Title: mrpl38 – Mitochondrial ribosomal protein L38, Danio rerio

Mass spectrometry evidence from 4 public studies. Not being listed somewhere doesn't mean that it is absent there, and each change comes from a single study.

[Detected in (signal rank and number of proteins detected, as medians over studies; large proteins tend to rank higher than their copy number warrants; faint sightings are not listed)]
* ventricle [no. 2500 of 5000 (1 study)]
* embryo [no. 3200 of 7700 (1 study)]
* liver [no. 2700 of 5200 (1 study)]
* atrium [no. 3200 of 5300 (1 study)]
* larval trunk [no. 3400 of 5700 (1 study)]